Title: Cupriavidus metallidurans erpA (Putative iron-sulfur cluster insertion protein ErpA) [Q1LRC6]

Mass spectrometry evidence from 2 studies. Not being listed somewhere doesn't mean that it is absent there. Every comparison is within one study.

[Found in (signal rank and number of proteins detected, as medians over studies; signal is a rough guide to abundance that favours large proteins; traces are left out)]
cultured cells  no. 1100 of 1800 (1 study)

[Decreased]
Cupriavidus metallidurans CH34 cells in mineral water | copper ions (2 days) vs untreated | quantified only in control 2 d (n=3)
Cupriavidus metallidurans CH34 cells in mineral water | copper ions (3 days) vs untreated | 6.3x (n=3)